**ASPSCR1-TFE3 interactors immunoprecipitated from nuclear extracts of mouse alveolar soft part sarcoma tumors**

Alveolar soft part sarcoma is driven by the ASPSCR1-TFE3 fusion oncoprotein; here tumors arose in a genetic mouse model engineered to express the fusion. Nuclear extracts from the tumors were immunoprecipitated with an anti-ASPSCR1 antibody or with non-specific IgG, and the co-purifying proteins were compared by isobaric-tag mass spectrometry. The study's focus is VCP/p97, a hexameric AAA+ ATPase proposed as a co-factor of the fusion at enhancers.

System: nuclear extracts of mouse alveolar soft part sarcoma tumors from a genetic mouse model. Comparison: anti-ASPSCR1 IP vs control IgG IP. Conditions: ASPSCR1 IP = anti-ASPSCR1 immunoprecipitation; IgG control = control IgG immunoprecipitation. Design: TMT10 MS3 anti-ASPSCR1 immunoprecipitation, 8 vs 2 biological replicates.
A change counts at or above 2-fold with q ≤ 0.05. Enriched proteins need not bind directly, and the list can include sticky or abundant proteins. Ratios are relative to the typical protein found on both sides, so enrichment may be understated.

Of 212 proteins compared, 30 were enriched.

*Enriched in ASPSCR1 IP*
* Heterogeneous nuclear ribonucleoprotein A/B (Hnrnpab): 9.6-fold
* Heterogeneous nuclear ribonucleoproteins A2/B1 (Hnrnpa2b1): 8.4-fold
* Polypyrimidine tract-binding protein 1 (Ptbp1): 8-fold
* Matrin-3 (Matr3): 7.5-fold
* Heterogeneous nuclear ribonucleoproteins C1/C2 (Hnrnpc): 6-fold
* Metastasis-associated protein MTA2 (Mta2): 5.9-fold
* Histone-binding protein RBBP4 (Rbbp4): 5.1-fold
* Heterogeneous nuclear ribonucleoprotein A3 (Hnrnpa3): 5.1-fold
* Cleavage and polyadenylation specificity factor subunit 6 (Cpsf6): 4.4-fold
* Transitional endoplasmic reticulum ATPase (Vcp): 4.3-fold
* Polypyrimidine tract-binding protein 3 (Ptbp3): 4.2-fold
* Heterogeneous nuclear ribonucleoprotein L (Hnrnpl): 3.9-fold
* Heterogeneous nuclear ribonucleoprotein A0 (Hnrnpa0): 3.8-fold
* Friend virus susceptibility protein 1 (Fv1): 3.7-fold
* Heterogeneous nuclear ribonucleoprotein M (Hnrnpm): 3.7-fold
* Interleukin enhancer-binding factor 2 (Ilf2): 3.4-fold
* KH domain-containing, RNA-binding, signal transduction-associated protein 1 (Khdrbs1): 3.4-fold
* RNA-binding motif protein, X chromosome (Rbmx): 3.4-fold
* ELAV-like protein 1 (Elavl1): 3.4-fold
* Myelin expression factor 2 (Myef2): 3.3-fold
* RNA-binding protein Raly (Raly): 3.2-fold
* RNA binding motif protein, X-linked-like-1 (Rbmxl1): 3.1-fold
* Heterogeneous nuclear ribonucleoprotein U-like protein 2 (Hnrnpul2): 3.1-fold
* Probable ATP-dependent RNA helicase DDX5 (Ddx5): 3-fold
* Heterogeneous nuclear ribonucleoprotein D0 (Hnrnpd): 3-fold
* Heterogeneous nuclear ribonucleoprotein U (Hnrnpu): 2.7-fold
* Heterogeneous nuclear ribonucleoprotein F (Hnrnpf): 2.7-fold
* Histone H1.0 (H1-0): 2.5-fold
* Interleukin enhancer-binding factor 3 (Ilf3): 2.2-fold
* Probable ATP-dependent RNA helicase DDX17 (Ddx17): 2-fold

Matrin-3, MTA2 and VCP are enriched, matching the strongest interactors the study reports for the fusion in human cells; the NuRD subunit RBBP4 is also enriched. Most of the other top rows are hnRNPs and related RNA-binding proteins. These are abundant in nuclear extracts and can co-purify nonspecifically, so their enrichment does not by itself show direct binding to the fusion.